**Mus musculus Htatip2 (Protein HTATIP2)**

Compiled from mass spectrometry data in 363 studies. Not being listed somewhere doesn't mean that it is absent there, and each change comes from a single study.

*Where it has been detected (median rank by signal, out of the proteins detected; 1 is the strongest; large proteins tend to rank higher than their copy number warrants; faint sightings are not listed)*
• splenic red pulp macrophages — no. 800 of 6400 (1 study)
• gastric epithelial cells — no. 710 of 4400 (1 study)
• reticulocytes — no. 560 of 2000 (1 study)
• bone marrow inflammatory monocytes — no. 1000 of 6700 (1 study)
• reprogrammed hepatocytes — no. 890 of 3800 (1 study)
• Hoxb8-derived macrophages — no. 1000 of 5100 (2 studies, 980 to 1100)
• hepatocytes — no. 1000 of 4900 (4 studies, 430 to 1600)
• sperm — no. 970 of 4200 (3 studies, 690 to 1200)
• blood myeloid cells — no. 1200 of 6000 (1 study)
• subcutaneous adipose tissue — no. 1200 of 6200 (2 studies, 1100 to 1400)
• gonadal adipose tissue — no. 1300 of 6400 (1 study)
• visceral adipose tissue — no. 1300 of 6300 (2 studies, 1200 to 1500)
• B16 cells — no. 1300 of 5600 (1 study)
• gonadal white adipocytes — no. 1500 of 7600 (1 study)
• Hepa 1-6 cells — no. 1400 of 6100 (2 studies, 850 to 1900)
• intestine — no. 1200 of 4500 (3 studies, 880 to 2600)
• preosteoclasts — no. 1400 of 5600 (1 study)
• J774A.1 cells — no. 1500 of 5900 (1 study)
• stomach — no. 1700 of 7700 (3 studies, 1700 to 3800)
• cultured microglia — no. 1700 of 7000 (1 study)
• primary hepatocytes — no. 1400 of 4900 (2 studies, 980 to 1800)
• cardiomyocytes — no. 1300 of 3900 (2 studies, 1000 to 1500)
• lung tumor — no. 1500 of 5500 (1 study)
• IMG microglial cells — no. 1800 of 7700 (2 studies, 1500 to 2200)
• bone marrow-derived macrophages — no. 1600 of 5600 (10 studies, middle half 1200 to 1800)
• epididymal white adipose tissue — no. 1400 of 4800 (5 studies, 690 to 2500)
• macrophages — no. 1600 of 5500 (2 studies, 1100 to 2000)
• hematopoietic progenitor cells — no. 1700 of 6600 (1 study)
• liver-recruited macrophages — no. 1500 of 4600 (1 study)
• heart left ventricle — no. 1500 of 4600 (4 studies, 1200 to 1700)
• N9 microglia — no. 1700 of 6300 (1 study)
• LM3 cells — no. 1700 of 5800 (1 study)
• bone marrow-derived dendritic cells (Mus musculus with Murine coronavirus) — no. 1100 of 2600 (1 study)
• testis — no. 1600 of 5200 (9 studies, middle half 1400 to 1900)
• bone marrow-derived dendritic cells — no. 1100 of 2600 (1 study)
• peritoneal macrophages — no. 1800 of 6800 (1 study)
• AML12 cells — no. 1700 of 5800 (2 studies, 1500 to 1900)
• liver — no. 1600 of 4800 (84 studies, middle half 1200 to 1700)
• kidney tubules — no. 1800 of 6100 (2 studies, 1700 to 1900)
• Th17 cells — no. 1800 of 6000 (1 study)
• RAW264.7 cells — no. 1700 of 5100 (4 studies, 500 to 2500)
• brown adipose tissue — no. 1700 of 5300 (6 studies, 570 to 2000)
• round spermatids — no. 1900 of 6100 (2 studies)
• hepatoma cells — no. 2300 of 8600 (1 study)
• fibroblasts — no. 2200 of 7900 (1 study)
• tenocytes — no. 2000 of 6200 (1 study)
• spinal cord macrophages — no. 2300 of 8400 (1 study)
• paw skin — no. 2200 of 6900 (2 studies, 2000 to 2300)
• heart — no. 1800 of 4700 (15 studies, middle half 1700 to 2000)
• kidney — no. 2000 of 5800 (15 studies, middle half 1800 to 2200)
• intestinal epithelial cells — no. 2300 of 7300 (1 study)
• GT1-7 cells — no. 1700 of 4200 (1 study)
• intestinal organoids — no. 2000 of 5300 (2 studies, 1800 to 2100)
• small intestine — no. 2100 of 6000 (2 studies, 2000 to 2200)
• small cell lung cancer cells — no. 2100 of 5700 (1 study)
• skin fibroblasts — no. 2000 of 5400 (1 study)
• mast cells — no. 2300 of 6600 (1 study)
• leukemia stem cells — no. 2200 of 6100 (2 studies, 1900 to 2500)
• cancer-associated fibroblasts — no. 2100 of 5500 (1 study)
• B16-F10 cells — no. 2500 of 7400 (1 study)
• left atrium — no. 2100 of 5300 (2 studies, 1700 to 2500)
• thymus — no. 2600 of 7900 (2 studies, 2300 to 2900)
• bone marrow — no. 2600 of 7600 (2 studies, 2500 to 2600)
• γδT17 cells — no. 2300 of 6100 (1 study)
• left ventricle — no. 2100 of 4800 (5 studies, 1600 to 2300)
• adipose tissue — no. 2400 of 6500 (1 study)
• peritoneal mast cells — no. 2000 of 4700 (1 study)
• CD8+ T cells — no. 2500 of 6800 (9 studies, middle half 2400 to 3400)
• subcutaneous white adipose tissue — no. 2400 of 6100 (3 studies, 1600 to 2500)
• jejunum — no. 2600 of 7600 (2 studies, 2600 to 2700)
• Th2 cells — no. 2600 of 7200 (2 studies, 2000 to 3200)
• B cells — no. 2700 of 7500 (1 study)
• T cells — no. 2400 of 6100 (3 studies, 2300 to 3700)
• calvarial osteoblasts — no. 2100 of 4800 (1 study)
• lung neutrophils — no. 1900 of 4000 (2 studies, 1700 to 2200)
• pancreatic cancer organoids — no. 2200 of 5100 (1 study)
• BV-2 cells — no. 2400 of 6100 (4 studies, 1400 to 3800)
• small intestine epithelium — no. 2100 of 4200 (2 studies, 1700 to 2400)
• spleen — no. 2700 of 7000 (10 studies, middle half 2300 to 3000)
• bone marrow neutrophils — no. 2000 of 4000 (3 studies, 1600 to 2200)
• immortalized bone marrow-derived macrophages — no. 2200 of 4800 (4 studies, 2000 to 2400)
• blood basophils — no. 1900 of 3700 (1 study)
• pancreatic islets — no. 3000 of 8500 (2 studies, 1900 to 4100)
• right atrium — no. 2400 of 5500 (2 studies, 2100 to 2700)
• LLC cells — no. 2400 of 5500 (1 study)
• nucleus pulposus — no. 2100 of 4300 (1 study)
• cortex — no. 2700 of 6700 (1 study)
• CD4+ T cells — no. 2800 of 7100 (7 studies, 1100 to 4000)
• MIN6 cells — no. 2500 of 5600 (2 studies, 1400 to 3500)
• saliva — no. 1700 of 2700 (1 study)
• lung fibroblasts — no. 2800 of 7100 (1 study)
• muscle — no. 2000 of 3500 (1 study)
• pericytes — no. 2400 of 5000 (1 study)
• forearm bone — no. 2700 of 6400 (1 study)
• right ventricle — no. 2400 of 4900 (3 studies, 2100 to 2700)
• calvaria — no. 2300 of 4600 (1 study)
• femur — no. 2700 of 6200 (1 study)
• colon epithelial cells — no. 2400 of 4700 (5 studies, 1800 to 3100)
• pelvis — no. 2800 of 6100 (1 study)
• spermatocytes — no. 3000 of 7000 (1 study)
• cytotoxic T cells — no. 2900 of 6600 (5 studies, 2300 to 3100)
• immortalized macrophages — no. 2600 of 4900 (1 study)
• kidney glomerulus — no. 3400 of 8800 (1 study)
• alveolar macrophages — no. 2300 of 4000 (1 study)
• BMA3.1A7 cells — no. 2800 of 5500 (1 study)
• embryonic stem cells — no. 3000 of 6300 (4 studies, 2900 to 4400)
• colon — no. 3300 of 7500 (5 studies, 1700 to 4100)
• T-cell blasts — no. 2500 of 4100 (1 study)
• quadriceps muscle — no. 2100 of 3100 (1 study)
• bone marrow monocytes — no. 2500 of 4100 (1 study)
• submandibular gland — no. 2400 of 3900 (1 study)
• activated splenocytes — no. 2800 of 5000 (1 study)
• natural killer cells — no. 2700 of 4600 (1 study)
• AML cells — no. 2900 of 5600 (1 study)
• large intestine — no. 3300 of 7300 (1 study)
• colon epithelium (Mus musculus with Citrobacter rodentium) — no. 3100 of 6300 (1 study)
• dorsal root ganglion — no. 3500 of 7900 (3 studies, 2500 to 3600)
• MII oocytes — no. 2900 of 5200 (2 studies, 2400 to 3300)
• granulosa cells — no. 2200 of 3200 (1 study)
• diaphragm — no. 3100 of 6100 (1 study)
• ovary — no. 3300 of 6900 (2 studies, 1900 to 4800)
• late 1-cell embryo — no. 2900 of 5200 (2 studies, 2500 to 3300)
• sublingual gland — no. 2500 of 3900 (1 study)
• Hoxb8-derived neutrophils — no. 2500 of 3900 (1 study)
• pancreatic epithelial cells — no. 3000 of 5400 (1 study)
• glomeruli — no. 4100 of 9700 (1 study)
• late 2-cell embryo — no. 3000 of 5200 (2 studies, 2500 to 3400)
• proximal colon — no. 3200 of 5900 (1 study)
• peritoneal exudate cells — no. 2900 of 4700 (1 study)
• mammary xenograft tumor (Homo sapiens with Mus musculus) — no. 3700 of 8100 (1 study)
• cecum — no. 2800 of 4200 (1 study)
• bEnd.3 cells — no. 3200 of 5600 (1 study)
• mini-oocytes — no. 3400 of 6000 (1 study)
• liver sinusoidal endothelial cells — no. 3500 of 6500 (1 study)
• primary myoblasts — no. 2800 of 4100 (1 study)
• embryonic fibroblasts — no. 3600 of 6700 (11 studies, middle half 2800 to 4400)
• ileum — no. 3400 of 6100 (1 study)
• distal colon — no. 3400 of 6000 (1 study)
• thoracic aorta — no. 4000 of 7900 (1 study)
• sciatic nerve — no. 3700 of 6700 (4 studies, 3100 to 4300)
• hippocampus — no. 3800 of 7000 (6 studies, 2800 to 4800)
• thalamus — no. 4200 of 8800 (1 study)
• nucleus accumbens — no. 3300 of 5400 (1 study)
• E0771 cells — no. 3500 of 6000 (1 study)
• lung — no. 3800 of 6800 (10 studies, middle half 3400 to 4100)
• pluripotent stem cells — no. 3800 of 7000 (1 study)
• pancreas — no. 4000 of 7400 (2 studies, 4000 to 4100)
• lymph node T cells — no. 4000 of 7000 (1 study)
• prefrontal cortex — no. 3600 of 5600 (2 studies, 3300 to 3900)
• brain — no. 4100 of 6900 (11 studies, middle half 3800 to 4800)
• microglia — no. 4100 of 6800 (4 studies, 1100 to 5500)
• ML-1 cells — no. 4200 of 7000 (1 study)
• spermatogonia — no. 4300 of 7300 (1 study)
• cortical astrocytes — no. 4100 of 6500 (1 study)
• brain endothelial cells — no. 4400 of 7200 (1 study)
• glomerulus — no. 4100 of 6200 (2 studies, 2400 to 5800)
• cerebral cortex — no. 4600 of 7600 (2 studies, 4000 to 5200)
• activated B cells — no. 4700 of 7800 (2 studies, 4100 to 5200)
• hypothalamus — no. 4500 of 6600 (2 studies, 4200 to 4800)
• striatum — no. 5400 of 8800 (1 study)
• forebrain — no. 5100 of 7600 (1 study)
• blood progenitor cells — no. 5600 of 8300 (1 study)

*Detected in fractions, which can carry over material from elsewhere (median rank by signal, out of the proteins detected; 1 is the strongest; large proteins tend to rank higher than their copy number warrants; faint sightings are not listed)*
• bone marrow, membranes — no. 930 of 8500 (1 study)
• primary hepatocytes, insoluble fraction — no. 580 of 2200 (1 study)
• liver, mitochondria — no. 660 of 2400 (3 studies, 580 to 710)
• heart left ventricle, soluble fraction — no. 1000 of 5500 (1 study)
• brown adipose tissue, mitochondria — no. 1000 of 4300 (1 study)
• liver, cytoplasm — no. 1700 of 6600 (1 study)

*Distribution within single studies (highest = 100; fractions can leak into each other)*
• liver 100, kidney 86, brain 31
• BV-2 cells 100, cultured microglia 79, microglia 6
• liver 100, kidney 95, brain 29
• liver 100, gonadal adipose tissue 58, subcutaneous white adipose tissue 44, stomach 38, down to brain 9
• paw skin 100, dorsal root ganglion 54, sciatic nerve 35, dorsal spinal cord 30
• fractions of 4T1 cells: motile vesicles 100, blebbisomes 88, 2800 g pellet 58, large extracellular vesicles 53, down to small extracellular vesicles 46

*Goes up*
• obese vs lean mice, ultracentrifugation-isolated AdEVs, in adipocyte-derived extracellular vesicles from epididymal white adipose tissue of male C57BL/6J mice, isolated by ultracentrifugation: 2.4x (n=4)
• activated vs naive, in primary B cells from mouse lymph nodes: 1.9x (n=3)
• LPS and IL-4 (24 h) vs naive, in CD19+ B cells sorted from lymph nodes of adult C57BL/6 mice: 2.7x (n=3)
• anti-CD40 (40 h) vs naive, in B cells purified from lymph nodes of adult C57BL/6 mice: 2.2x (n=3)
• anti-CD40 + IL-4 (40 h) vs naive, in B cells purified from lymph nodes of adult C57BL/6 mice: 2.7x (n=3)
• anti-IgM (40 h) vs naive, in B cells purified from lymph nodes of adult C57BL/6 mice: 3x (n=3)
• anti-IgM + anti-CD40 (40 h) vs naive, in B cells purified from lymph nodes of adult C57BL/6 mice: 3x (n=3); this study has 2 more such comparisons
• Compound 27 Elovl1 inhibitor (5 days) vs vehicle, in cytoplasmic fraction of bone marrow cells from INR leukemic mice co-cultured with bone marrow endothelial cells: 1.6x (n=3)
• germline Ucp1 knockout vs wild type, in brown adipose tissue of adult mice: 1.5x (n=8)
• Hpb infection (day 14) vs naive, in mast cell ST2 cKO mice, in duodenum of adult MCPT5Cre x ST2f/f mast cell ST2 conditional knockout mice: 2.1x (n=4)
• Lsd1 knockout vs wild type, in mouse CCE embryonic stem cells: 1.4x (n=4)
• Ssbp1 knockout vs control, in ultrapure mitochondria isolated from hearts of 11-week-old mice: 2.3x (n=5)
• Ssbp1 knockout vs control, in ultrapure mitochondria isolated from hearts of 17-week-old mice: 2.8x (n=5)
• heterozygous Chchd10 mutant knock-in vs wild type, in heart tissue of mice: 2.1x (n=4)
• Polrmt knockout vs control, in Percoll-purified mitochondria from hearts of mice: quantified only in Polrmt KO (n=9)
• Tfam knockout vs control, in Percoll-purified mitochondria from hearts of mice: quantified only in Tfam KO (n=2)
• Mterf4 knockout vs control, in Percoll-purified mitochondria from hearts of mice: 5x (n=4)
• Lrpprc knockout vs control at 7 weeks of age, in Percoll-purified mitochondria from hearts of mice: 3.3x (n=4)
• aged (24 months) vs young (2 months), in decellularized extracellular matrix of heart tissue from mice: 1.4x (n=3)
• 6-AN/Cys@ZIF-8 (24 h) vs untreated, in mouse Hepa1-6 hepatoma cells: 1.6x (n=4)
• day 4 neutrophils vs day 0 progenitors, control cells, in neutrophils differentiated from mouse Hoxb8 cells for 4 days vs mouse Hoxb8 cell-derived progenitors, before differentiation: 2.3x (n=3)
• Keap1 knockdown vs wild type, in mitochondria-enriched fractions from early-passage intestinal organoids of C57BL/6 mice: 2.4x (n=3)
• differentiated enterocyte-like state (Wnt inhibition with IWP-2) vs crypt-like state (Wnt stimulation with CHIR99021), in mini-gut organoids grown from mouse Lgr5+ intestinal stem cells in Matrigel: 2.1x (n=3)
• differentiated (Wnt inhibition, IWP-2) vs crypt-like (Wnt stimulation, CHIR99021), in mini-gut organoids grown in Matrigel from mouse Lgr5+ intestinal stem cells: 2.1x (n=3)
• 4 weeks vs 1 week of age, in kidney of C57BL/6J mice: 5x (n=10)
• hepatocyte-specific HyD-LIR-Venus expression (Alb-Cre) vs HyD-LIR flox/flox control without Cre, in livers of 5-week-old HyD-LIR flox/flox mice: 6.8x
• CCl4 vs olive oil control, in liver of male C57BL/6 mice: 1.6x (n=3)
• Keap1 knockdown vs wild type, in mitochondria-enriched fractions from liver of adult female Skh-1 hairless mice: 2.7x (n=3)
• IMT vs vehicle, both on a chow diet, in ultrapure mitochondria isolated from liver of adult male C57BL/6N mice on a chow diet: 1.6x (n=3)
• IMT vs vehicle, both on a high-fat diet, in ultrapure mitochondria isolated from liver of adult male C57BL/6N mice on a high-fat diet: 1.5x (n=3)
• hepatocyte Tsc1 knockout with RagA GTP vs wild type, in livers of adult female mice after 24 h fasting: 2x (n=4)
• lanifibranor (30 mg/kg, 21 days) vs vehicle, in liver of female Lal-/- (lysosomal acid lipase-deficient) mice: 1.7x (n=4)
• high-fat diet with ethanol in drinking water vs untreated, in peptidisc membrane protein library from liver of mice: quantified only in Liver HFD+ethanol (n=3)
• high-fat diet vs regular chow diet, 6 months, in liver of Ldlr-deficient mice: 1.6x (n=6)
• liver-specific Lonp1 knockout vs wild type, in liver of mice: 4.6x (n=3)
• hepatocyte-specific Atg7 knockout vs control, in cytoplasmic fraction of livers from 3-month-old C57BL/6 mice: 12x
• hepatocyte Atg7 knockout with p62 S351A vs control, in cytoplasmic fraction of livers from 3-month-old C57BL/6 mice: 7.3x
• hepatocyte Atg7 knockout with p62 T352A vs control, in cytoplasmic fraction of livers from 3-month-old C57BL/6 mice: 2.4x
• long-acting glucagon analogue vs vehicle, chow diet, in liver of mice: 1.9x (n=4)
• with gut microbiota vs germ-free, both fed high oleic safflower oil diet, in liver of mice: 1.7x (n=5)
• beta-cell Vps41 knockout vs floxed control, in pancreatic islets of female mice: 3.7x (n=3)
• 24 h 2D culture of primary hepatocytes vs whole liver, in primary hepatocytes isolated from liver of adult male C57BL/6NTac mice and 2D-cultured vs liver of adult male C57BL/6NTac mice: 4.5x (n=8)
• cold (5 °C) vs thermoneutral (30 °C), 3 weeks, in subcutaneous white adipose tissue of male C57BL/6J mice: 1.8x (n=5)
• old (20 months) vs young (3 months), in ventricular septum of male C57BL/6J mice: 1.5x (n=5)

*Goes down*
• XO vs XX wild type, in female 1.8 XX mouse embryonic stem cells: quantified only in XX wild type (n=6)
• high-fat diet vs normal chow diet, in liver of adult male C57BL/6J mice: 2.1x (n=2)
• p62 T352A knock-in vs p62 wild type, both with hepatocyte Atg7 knockout, in cytoplasmic fraction of livers from 3-month-old C57BL/6 mice: 5x

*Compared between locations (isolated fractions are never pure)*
• MoVes vs small EVs, in extracellular vesicles from mouse 4T1 breast cancer cells: 2.5x higher (n=3)
• MoVes vs large EVs, in extracellular vesicles from mouse 4T1 breast cancer cells: 1.6x higher (n=3)
• dorsal spinal cord vs dorsal root ganglia, in Mus musculus: 1.8x lower (n=6)
• kidney vs brain, in Mus musculus: 2.7x higher (n=2)
• kidney vs brain, in Mus musculus: 3.2x higher (n=2)
• kidney vs liver, ZT4, in Mus musculus nuclear extract: 1.9x lower (n=3)
• kidney vs liver, ZT10, in Mus musculus nuclear extract: 2.6x lower (n=3)
• Lgr5-high cells vs Lgr5-low cells, in Mus musculus: 1.5x lower (n=12)
• lobule layer 8 vs lobule layer 1, in hepatocytes sorted by CD73 and E-cadherin from mouse liver: 1.8x lower (n=5)
• liver vs brain, in Mus musculus: 3.2x higher (n=2)
• liver vs brain, in Mus musculus: 3.4x higher (n=2)
• lung vs liver, ZT7, in Mus musculus nuclear extract: 3.2x lower (n=3)
• lung vs liver, ZT10, in Mus musculus nuclear extract: 7.4x lower (n=3)
• TIS vs parental cell lysate, in Mus musculus T-cell blasts: 3.3x higher (n=3)
• exosomes vs parental cell lysate, in Mus musculus T-cell blasts: 3.1x higher (n=3)
• TIS vs parental cell lysate, in Mus musculus T-cell blasts: 3.4x higher (n=3)

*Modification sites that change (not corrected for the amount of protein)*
• Y111 phosphotyrosine (Q9Z2G9): Fgfr2 lacking exon 18 vs full-length Fgfr2, in mouse NMuMG mammary epithelial cells stably expressing the indicated construct: 2.7x higher (n=3)